== Dermis of lesional versus non-lesional skin in human psoriasis ==

Dermis was laser-microdissected from fixed biopsies of psoriatic plaques and compared with dermis from non-lesional skin of the same patients. Psoriatic plaques carry an IL-17–driven inflammatory infiltrate in which neutrophils are prominent.

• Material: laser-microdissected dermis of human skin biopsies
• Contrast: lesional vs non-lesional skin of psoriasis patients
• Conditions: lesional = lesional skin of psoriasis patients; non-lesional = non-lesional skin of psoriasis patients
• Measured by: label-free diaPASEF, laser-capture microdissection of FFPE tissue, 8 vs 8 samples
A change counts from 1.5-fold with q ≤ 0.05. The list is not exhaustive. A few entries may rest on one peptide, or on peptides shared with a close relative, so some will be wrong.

Of 4241 proteins tested, 5 were higher and 1 lower in “lesional” than in “non-lesional”.

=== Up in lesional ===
• S100A9 – Protein S100-A9; 5.1×, 8/8 agree
• S100A7 – Protein S100-A7; 4.1×, 8/8 agree
• SERPINB3 – Serpin B3; 3.9×, 8/8 agree

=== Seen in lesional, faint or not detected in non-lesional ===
• LCN2 – Neutrophil gelatinase-associated lipocalin; 8/8 replicates
• AZU1 – Azurocidin; 7/8 replicates

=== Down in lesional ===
• TPPP3 – Tubulin polymerization-promoting protein family member 3; 1.8×, 8/8 agree

The higher rows are antimicrobial and neutrophil-associated proteins: S100A9, S100A7, serpin B3, NGAL and azurocidin. S100A7 and serpin B3 are made mainly by keratinocytes, so part of their signal may come from epidermis next to the papillary dermis.